**tbp2 TATA-box-binding protein 2 in Haloferax volcanii [D4H071]**

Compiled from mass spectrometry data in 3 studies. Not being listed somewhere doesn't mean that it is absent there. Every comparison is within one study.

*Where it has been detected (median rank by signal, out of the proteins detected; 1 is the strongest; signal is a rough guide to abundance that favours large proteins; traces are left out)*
cultured cells — no. 360 of 2100 (2 studies, 170 to 560)

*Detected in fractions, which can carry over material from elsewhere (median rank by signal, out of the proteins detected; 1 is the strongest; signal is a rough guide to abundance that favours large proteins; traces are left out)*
cultured cells, soluble fraction — no. 170 of 2200 (1 study)
cultured cells, membranes — no. 340 of 2200 (1 study)